GINS3 GINS complex subunit 3, Chlorocebus sabaeus [A0A0D9QXI7]

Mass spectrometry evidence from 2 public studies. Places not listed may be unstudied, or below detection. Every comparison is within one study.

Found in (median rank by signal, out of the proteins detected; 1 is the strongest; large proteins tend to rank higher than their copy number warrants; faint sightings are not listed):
- COS-7 cells | rank 3500 of 7900 (1 study)
- Vero E6 cells | rank 3700 of 6100 (1 study)
- Vero E6 cells (Chlorocebus sabaeus with Severe acute respiratory syndrome coronavirus 2) | rank 3700 of 6100 (1 study)